**Sus scrofa MRPS17 – 28S ribosomal protein S17, mitochondrial**

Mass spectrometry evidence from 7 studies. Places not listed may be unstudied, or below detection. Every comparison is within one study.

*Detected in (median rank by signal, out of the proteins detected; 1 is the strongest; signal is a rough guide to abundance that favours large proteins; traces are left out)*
  pancreas [#2000 of 6900 (1 study)]
  heart [#1300 of 2400 (1 study)]
  anterior pituitary cells [#2500 of 6400 (1 study)]
  heart left ventricle [#2000 of 3500 (1 study)]
  pancreatic ductal organoids [#3500 of 8300 (1 study)]
  ileum [#2200 of 3300 (1 study)]
  distal colon [#2200 of 3200 (1 study)]
  liver [#3900 of 5600 (1 study)]